## Interaction partners of catalytically inactive versus wild-type Flag-ZUP1 in human HEK293 cells

ZUP1 is a K63-linkage-selective deubiquitinase that the study implicates in editing branched ubiquitin chains on replication protein A before its extraction by p97/VCP. Anti-Flag captures of a catalytically dead ZUP1 (active-site cysteine replaced by alanine) were compared with captures of the wild-type enzyme, both expressed at a relatively high level in HEK293 cells. Inactive deubiquitinases can hold on to ubiquitinated partners they would otherwise release.

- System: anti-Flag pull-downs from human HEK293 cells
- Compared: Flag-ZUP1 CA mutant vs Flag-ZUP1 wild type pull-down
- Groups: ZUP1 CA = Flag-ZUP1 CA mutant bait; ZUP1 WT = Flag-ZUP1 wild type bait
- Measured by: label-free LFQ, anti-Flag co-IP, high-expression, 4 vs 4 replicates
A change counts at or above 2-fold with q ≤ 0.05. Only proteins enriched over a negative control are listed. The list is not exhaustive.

Of 299 proteins compared, 2 were higher and none lower in “ZUP1 CA” than in “ZUP1 WT”.

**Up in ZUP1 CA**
- UBR2, E3 ubiquitin-protein ligase UBR2; 3.3-fold, 4/4 agree, q=0.01
- UBR4, E3 ubiquitin-protein ligase UBR4; 2.6-fold, 4/4 agree, q=3e-05

The proteins more strongly bound by the inactive enzyme include UBR2 and UBR4, related N-recognin E3 ubiquitin ligases, and vimentin. Retention of the ligases is consistent with the dead enzyme holding on to ubiquitin-modified partners or complexes it would otherwise release.